tRNA N6-adenosine threonylcarbamoyltransferase (tsaD), Staphylococcus aureus [Q2FWL2]

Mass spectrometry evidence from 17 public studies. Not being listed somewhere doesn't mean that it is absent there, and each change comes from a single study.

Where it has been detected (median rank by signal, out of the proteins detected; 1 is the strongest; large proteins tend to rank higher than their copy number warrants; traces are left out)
cultured cells [#630 of 1500 (16 studies, middle half 510 to 810)]

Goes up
growth on bovine serum vs growth on BHI — Staphylococcus aureus JE2 (MRSA) cultures grown on agar — 1.6-fold (n=5)
growth in milk vs growth on BHI — Staphylococcus aureus JE2 (MRSA) cultures grown on agar — 5.4-fold (n=5)
growth in milk vs growth on bovine serum — Staphylococcus aureus JE2 (MRSA) cultures grown on agar — 3.5-fold (n=5)

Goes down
A549 cell infection environment vs TSB medium — ciprofloxacin-resistant Staphylococcus aureus (strain NCTC 8325 background) — 1.8-fold (n=3)
16 h vs 3 h of growth — cells of Staphylococcus aureus USA300 LAC grown in TSB — 1.6-fold (n=4)